Title: arfip1, arfaptin-1 isoform X5, Xenopus tropicalis

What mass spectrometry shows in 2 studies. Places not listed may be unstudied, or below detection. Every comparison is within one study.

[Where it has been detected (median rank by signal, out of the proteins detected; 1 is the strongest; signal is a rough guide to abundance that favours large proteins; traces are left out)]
  toe tip — #1200 of 2300 (1 study)
  back skin — #1200 of 2100 (1 study)
  embryo — #1200 of 1900 (1 study)
  toe tip with claw — #1300 of 2100 (1 study)